Title: Trypanosoma cruzi Elongation factor 1-gamma (EF-1-gamma), putative (Tc00.1047053510163.20)

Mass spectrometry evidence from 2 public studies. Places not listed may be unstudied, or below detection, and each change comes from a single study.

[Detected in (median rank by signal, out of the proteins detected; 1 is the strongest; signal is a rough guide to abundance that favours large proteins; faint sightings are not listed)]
• amastigotes	no. 36 of 4700 (1 study)
• epimastigotes	no. 62 of 7500 (1 study)
• trypomastigotes	no. 42 of 3400 (1 study)
• cultured cells	no. 150 of 1900 (1 study)
• cultured cells	no. 180 of 1900 (1 study)